Ppm1g Protein phosphatase 1G, Mesocricetus auratus

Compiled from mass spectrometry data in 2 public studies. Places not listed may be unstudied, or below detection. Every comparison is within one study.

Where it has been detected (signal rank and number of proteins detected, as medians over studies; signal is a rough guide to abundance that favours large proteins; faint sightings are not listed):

• BHK-21 cells — #1000 of 7000 (1 study)
• inferior colliculus — #2300 of 5000 (1 study)

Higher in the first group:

• 4 °C cold exposure vs 37 °C [hamster BHK-21 fibroblast cells]: 1.4× (n=4)